Title: KIFC1 (Kinesin-like protein KIFC1), Homo sapiens [Q9BW19] (entries 1 to 223 of 669)

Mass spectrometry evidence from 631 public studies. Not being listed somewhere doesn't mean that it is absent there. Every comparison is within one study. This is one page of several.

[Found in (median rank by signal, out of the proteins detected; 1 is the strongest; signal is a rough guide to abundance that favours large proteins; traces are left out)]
  OMM2.5 cells; no. 97 of 3400 (1 study)
  Burkitt lymphoma tumor; no. 190 of 4900 (1 study)
  ChiPS4 cells; no. 230 of 3900 (1 study)
  OMM2.3 cells; no. 230 of 3300 (1 study)
  imBMEP-A cells; no. 250 of 3500 (1 study)
  IMR-32 cells; no. 330 of 3200 (1 study)
  KM12SM cells; no. 540 of 6700 (1 study)
  PANC-1 and stellate cell co-culture; no. 340 of 2200 (1 study)
  KM12C cells; no. 600 of 6800 (1 study)
  D283 Med cells; no. 720 of 9600 (1 study)
  143B cells; no. 500 of 4500 (1 study)
  COR-L24 cells; no. 690 of 8500 (1 study)
  OCI-Ly1 cells; no. 750 of 7900 (1 study)
  NALM-6 cells; no. 770 of 8100 (1 study)
  HEL cells; no. 690 of 5500 (1 study)
  KYSE-270 cells; no. 840 of 8300 (1 study)
  SU.86.86 cells; no. 860 of 7900 (1 study)
  OE19 cells; no. 570 of 3200 (1 study)
  NCH82 cells; no. 510 of 2600 (1 study)
  K029A cells; no. 890 of 6600 (1 study)
  RC-K8 cells; no. 970 of 7800 (1 study)
  hematopoietic stem cells; no. 650 of 3500 (1 study)
  H4 neuroglioma cells; no. 660 of 3500 (1 study)
  MOLT-4 cells; no. 890 of 5600 (2 studies, 820 to 970)
  LM2 cells; no. 1000 of 7400 (1 study)
  JJN-3 cells; no. 1100 of 8400 (1 study)
  RPTEC/TERT1 cells; no. 780 of 4000 (1 study)
  SNU-C5 cells (Homo sapiens with Escherichia coli); no. 1200 of 9100 (1 study)
  embryoid bodies; no. 1100 of 7200 (1 study)
  EBC-1 cells; no. 1100 of 7100 (1 study)
  KBM-7 cells; no. 1200 of 7500 (1 study)
  SNU-C5 cells; no. 1200 of 8000 (1 study)
  Flp-In T-REx 293 cells; no. 1200 of 8300 (1 study)
  1321N1 cells; no. 1400 of 11000 (1 study)
  1BR3-hTERT cells; no. 1200 of 7400 (1 study)
  A549-ACE2 cells; no. 1000 of 5700 (3 studies, 830 to 3200)
  T-ALL cells; no. 1200 of 7500 (1 study)
  MD55A3 cells; no. 1200 of 7700 (1 study)
  RCC4 cells; no. 1100 of 6300 (1 study)
  NCI-H929 cells; no. 1300 of 8500 (1 study)
  AC16 cells (Homo sapiens with Severe acute respiratory syndrome coronavirus 2); no. 960 of 4400 (1 study)
  KM12L4a cells; no. 1100 of 5600 (1 study)
  BT-20 cells; no. 1300 of 8100 (1 study)
  A549 cells (Homo sapiens with Influenza B virus); no. 1100 of 5300 (1 study)
  OE33 cells; no. 1100 of 5500 (1 study)
  LS174T cells; no. 1000 of 4700 (2 studies, 460 to 1600)
  HFFF2 cells (Homo sapiens with Human betaherpesvirus 5); no. 1300 of 6800 (1 study)
  iPSC-derived neurons; no. 1200 of 6300 (2 studies, 390 to 2000)
  T24 cells; no. 1200 of 6400 (2 studies, 520 to 1900)
  A549-ACE2 cells (Homo sapiens with Severe acute respiratory syndrome-related coronavirus); no. 1200 of 5700 (1 study)
  HCT-15 cells; no. 1100 of 5400 (1 study)
  MO3.13 cells; no. 770 of 2400 (2 studies, 560 to 990)
  A549-ACE2 cells (Homo sapiens with Severe acute respiratory syndrome coronavirus 2); no. 1200 of 5700 (3 studies, 500 to 3300)
  fibroblasts (Homo sapiens with Human betaherpesvirus 5); no. 1300 of 6900 (1 study)
  SK-N-BE(2) cells (Homo sapiens with Human alphaherpesvirus 3); no. 1200 of 5600 (1 study)
  SaOS-2 cells; no. 1400 of 7000 (1 study)
  MEL202 R625G-DEG cells; no. 1500 of 7900 (1 study)
  SCC13 cells; no. 1100 of 4400 (1 study)
  naive pluripotent stem cells; no. 1100 of 4300 (1 study)
  HPB-ALL cells; no. 960 of 3200 (1 study)
  jejunal mucosa; no. 1400 of 6400 (1 study)
  U1 cells (Homo sapiens with Human immunodeficiency virus 1); no. 1400 of 6400 (1 study)
  PeTa cells; no. 1000 of 3700 (1 study)
  ML-2 cells; no. 1300 of 5800 (1 study)
  KG-1 cells; no. 1400 of 6000 (1 study)
  RS4;11 cells; no. 1400 of 5800 (1 study)
  MAST109 cells; no. 1700 of 8700 (1 study)
  HL-60 cells; no. 1400 of 5700 (3 studies, 1000 to 2000)
  TT cells; no. 1600 of 8100 (1 study)
  SEM cells; no. 1700 of 8100 (1 study)
  cultured cancer cells; no. 1700 of 8300 (1 study)
  DAOY cells; no. 1400 of 5900 (2 studies, 290 to 2500)
  WaGa cells (Homo sapiens with Merkel cell polyomavirus); no. 1200 of 4200 (1 study)
  neural stem cell spheroids; no. 960 of 2600 (1 study)
  HepAD38 cells; no. 1300 of 4400 (1 study)
  ovarian clear cell carcinoma cells; no. 1500 of 6100 (1 study)
  A673 cells; no. 1500 of 5900 (2 studies, 1200 to 1800)
  RPE1 cells; no. 1300 of 4600 (3 studies, 160 to 1500)
  Ishikawa cells; no. 1400 of 5400 (2 studies, 1200 to 1700)
  MFM223 and MDA-MB-231 cells; no. 1600 of 6900 (1 study)
  Mast97 cells; no. 1800 of 8700 (1 study)
  hCMEC/D3 cells; no. 1500 of 5500 (2 studies, 880 to 2000)
  THP-1 cells; no. 1500 of 5900 (13 studies, middle half 1400 to 2100)
  TIG-3 cells; no. 1600 of 6700 (1 study)
  NB1 cells; no. 1800 of 8300 (2 studies, 1500 to 2200)
  SW1990 cells; no. 1700 of 7000 (1 study)
  WM239A cells; no. 1700 of 7200 (1 study)
  osteosarcoma cells; no. 1700 of 7100 (1 study)
  fibroblasts (Homo sapiens with Murine respirovirus); no. 1800 of 7300 (1 study)
  Caki-2 cells; no. 1200 of 3300 (1 study)
  NB4 cells; no. 1600 of 6000 (1 study)
  Ewing sarcoma cells; no. 1800 of 7300 (1 study)
  MOLT-16 cells; no. 1200 of 3400 (1 study)
  HMC3 cells; no. 1900 of 8100 (2 studies)
  OCI-AML3 cells; no. 1600 of 5200 (2 studies, 1500 to 1700)
  NLF cells; no. 1300 of 3600 (1 study)
  CHME3 cells; no. 1300 of 3800 (1 study)
  KARPAS-45 cells; no. 1300 of 3400 (1 study)
  P12-ICHIKAWA cells; no. 1300 of 3300 (1 study)
  KCNR cells; no. 2000 of 8700 (1 study)
  CD8+ CAR-T cells; no. 1700 of 6400 (1 study)
  PL-21 cells; no. 1700 of 5700 (1 study)
  HLE-B3 cells; no. 1500 of 4600 (1 study)
  MDA-MB-468 cells; no. 1600 of 5400 (4 studies, 1300 to 2200)
  HK-2 cells (Homo sapiens with Severe acute respiratory syndrome coronavirus 2); no. 1500 of 4300 (1 study)
  TEX cells; no. 1800 of 6800 (1 study)
  MKL-1 cells (Homo sapiens with Merkel cell polyomavirus); no. 1400 of 3900 (1 study)
  U937 cells; no. 1600 of 5400 (6 studies, 1100 to 1900)
  neural stem cells; no. 2000 of 8400 (2 studies, 2000 to 2100)
  U251 cells; no. 1800 of 6600 (2 studies, 1200 to 2500)
  HUVEC-CS cells; no. 1800 of 5900 (1 study)
  DKFZ-BT66 cells; no. 1700 of 5700 (1 study)
  CCRF-CEM cells; no. 1400 of 3600 (1 study)
  LS180 cells; no. 2400 of 11000 (1 study)
  CD4+ T cells; no. 2000 of 7700 (2 studies, 2000 to 2100)
  ALL-SIL cells; no. 1300 of 3300 (1 study)
  cancer cell lines; no. 1900 of 6900 (2 studies, 1300 to 2500)
  OVCAR-3 cells; no. 2200 of 8700 (2 studies, 1900 to 2400)
  NCI-H23 cells; no. 1800 of 6100 (2 studies, 1700 to 2000)
  SNU-423 cells; no. 1900 of 6600 (1 study)
  Hep3B2.1-7 cells; no. 1900 of 6600 (1 study)
  LOUCY cells; no. 1400 of 3600 (1 study)
  HSB-2 cells; no. 1400 of 3300 (1 study)
  giant cell tumor of bone cells; no. 2000 of 7000 (1 study)
  Jurkat cells; no. 1900 of 6500 (14 studies, middle half 1700 to 2900)
  glioma stem cells; no. 2000 of 7000 (3 studies, 1300 to 3800)
  fibroblasts; no. 2100 of 7300 (3 studies, 1800 to 3200)
  MOLM-13 cells; no. 2100 of 7600 (2 studies, 2000 to 2200)
  HD-MB03 cells; no. 1600 of 4300 (2 studies, 1300 to 1800)
  UT-7 cells; no. 1900 of 5900 (1 study)
  Merkel cell carcinoma xenograft tumor (Homo sapiens with Mus musculus); no. 2500 of 11000 (1 study)
  SUP-T1 cells; no. 1400 of 3100 (1 study)
  Panc 10.05 cells; no. 1800 of 5500 (1 study)
  SD-1 cells; no. 1800 of 5700 (1 study)
  PLB-985 cells; no. 1900 of 5900 (1 study)
  PEER cells; no. 1400 of 3400 (1 study)
  lymphoma cell lines; no. 2400 of 9100 (1 study)
  HPAC cells; no. 2000 of 6100 (1 study)
  OECM-1 cells; no. 2000 of 6700 (1 study)
  THP-1 cells (Homo sapiens with Semliki Forest virus); no. 1800 of 4900 (1 study)
  KMS-34 cells; no. 1700 of 4700 (1 study)
  Caki-1 cells; no. 1500 of 3400 (1 study)
  Ramos cells; no. 1900 of 5500 (4 studies, 650 to 2300)
  SK-MEL-28 cells; no. 2700 of 11000 (1 study)
  SW48 cells; no. 1500 of 3400 (1 study)
  K562 cells; no. 2100 of 6200 (19 studies, middle half 1300 to 2700)
  SU-DIPGXIII cells; no. 1300 of 2600 (1 study)
  SK-N-BE(2) cells; no. 2100 of 6600 (2 studies, 2000 to 2300)
  trophectoderm stem cells; no. 1400 of 3000 (1 study)
  SW620 cells; no. 2200 of 6800 (3 studies, 320 to 4200)
  MM6 cells; no. 2000 of 5900 (1 study)
  DKFZ-BT40 cells; no. 2000 of 5600 (1 study)
  EOL-1 cells; no. 2000 of 5900 (1 study)
  renal proximal tubular epithelial cells (Homo sapiens with BK polyomavirus); no. 2300 of 7500 (1 study)
  neuroblastoma cells; no. 1100 of 1600 (1 study)
  DU145 cells; no. 2100 of 6200 (2 studies, 1900 to 2300)
  U2OS cells; no. 1900 of 5200 (16 studies, middle half 1700 to 2200)
  NCI-H1568 cells; no. 2300 of 7200 (1 study)
  induced pluripotent stem cells; no. 2300 of 7700 (14 studies, middle half 1900 to 2700)
  Calu-3 cells (Homo sapiens with Severe acute respiratory syndrome coronavirus 2); no. 2300 of 7400 (3 studies, 1600 to 3700)
  Patu-T cells; no. 1400 of 2800 (1 study)
  ERα-CALUX cells; no. 1900 of 4700 (1 study)
  AMO-1 cells; no. 1400 of 2600 (1 study)
  RKO cells; no. 2100 of 6100 (6 studies, 950 to 2500)
  OCI-AML2 cells; no. 2100 of 6100 (1 study)
  HT-1080 cells; no. 2200 of 6600 (4 studies, 1900 to 3400)
  MM.1S cells; no. 2100 of 5900 (7 studies, 920 to 3600)
  SKM-1 cells; no. 2100 of 6000 (1 study)
  HAP1 cells; no. 2300 of 7100 (9 studies, middle half 2300 to 2800)
  HMEC-1 cells; no. 1600 of 3300 (1 study)
  MIA PaCa-2 cells; no. 2200 of 6100 (7 studies, 910 to 3200)
  SKOV3-IP1 cells; no. 2200 of 6300 (1 study)
  NT2-D1 cells; no. 1900 of 4800 (1 study)
  Hs 578T cells; no. 2100 of 5600 (2 studies, 1800 to 2400)
  BT-474 cells; no. 2400 of 7300 (2 studies, 2300 to 2500)
  MDA-MB-435 cells; no. 1300 of 2000 (1 study)
  A1847 cells; no. 1900 of 4400 (1 study)
  HEL92.1.7 cells; no. 2200 of 5800 (1 study)
  Mono-Mac-6 cells; no. 2200 of 6000 (1 study)
  embryonic stem cells; no. 2400 of 7200 (5 studies, 1300 to 3800)
  Kasumi-1 cells; no. 1900 of 4500 (3 studies, 1900 to 2600)
  urothelial cells (Homo sapiens with BK polyomavirus); no. 2500 of 7500 (1 study)
  B-ALL cells; no. 1200 of 1800 (1 study)
  MCF7 and T47D cells; no. 2500 of 7400 (1 study)
  DLD-1 cells; no. 2300 of 6600 (5 studies, 1600 to 3900)
  AC16 cells; no. 2300 of 6500 (2 studies, 1600 to 3100)
  SET-2 cells; no. 2200 of 5900 (1 study)
  T-REx-293 cells; no. 2500 of 7100 (2 studies, 1600 to 3300)
  SNU-387 cells; no. 2300 of 6300 (2 studies, 1700 to 2900)
  BT-549 cells; no. 2500 of 7000 (3 studies, 2200 to 2800)
  prostate cancer cells; no. 2300 of 5800 (2 studies, 420 to 4100)
  RPMI-8226 cells; no. 2300 of 6200 (2 studies, 2000 to 2700)
  HaCaT cells; no. 2500 of 7100 (4 studies, 480 to 4000)
  OCI cells; no. 1600 of 2900 (1 study)
  SIG-M5 cells; no. 2300 of 5800 (1 study)
  OCI-AML5 cells; no. 2300 of 5900 (1 study)
  GAMG cells; no. 2600 of 7400 (1 study)
  OVCAR-8 cells; no. 2400 of 6300 (2 studies, 860 to 4000)
  NCI-H2030 cells; no. 2300 of 5600 (2 studies, 1500 to 3000)
  SUM159PT cells; no. 2400 of 6400 (3 studies, 1400 to 3800)
  NCI-H660 cells; no. 3000 of 9500 (1 study)
  iPSC-derived astrocytes (Homo sapiens with JC polyomavirus); no. 2700 of 7600 (1 study)
  92-1 cells; no. 1700 of 2900 (1 study)
  SH-SY5Y cells; no. 2700 of 7500 (11 studies, middle half 2300 to 4000)
  gastric cancer cell lines; no. 2700 of 7500 (1 study)
  HEK293 cells; no. 2600 of 7100 (32 studies, middle half 1600 to 3500)
  HT-29 cells; no. 2700 of 7500 (5 studies, 2000 to 4600)
  LX-2 cells; no. 2600 of 7300 (2 studies, 2200 to 3000)
  LP-1 cells; no. 2800 of 8100 (1 study)
  HFFF-TERT fibroblasts (Homo sapiens with Vaccinia virus); no. 2600 of 6900 (2 studies, 2300 to 2900)
  Huh7 cells (Homo sapiens with Severe acute respiratory syndrome coronavirus 2); no. 2400 of 5900 (2 studies, 1700 to 3100)
  stem cell-derived cerebral organoids; no. 2400 of 5600 (1 study)
  HCT116 cells; no. 2500 of 6300 (21 studies, middle half 1800 to 3100)
  urothelial cells; no. 2700 of 7500 (1 study)
  H460 cells; no. 2600 of 6500 (1 study)
  H9 embryonic stem cells; no. 2200 of 4600 (1 study)
  luminal progenitor cells; no. 2400 of 5800 (1 study)
  skeletal muscle fibers; no. 1800 of 3200 (1 study)
  MDA-MB-231 cells; no. 2200 of 4700 (29 studies, middle half 1100 to 2300)
  H1688 cells; no. 1500 of 2200 (1 study)
  Caco-2 cells; no. 2500 of 5700 (4 studies, 2000 to 3000)
  melanoma cells; no. 2900 of 7400 (1 study)
  PNT1A cells; no. 2400 of 5300 (1 study)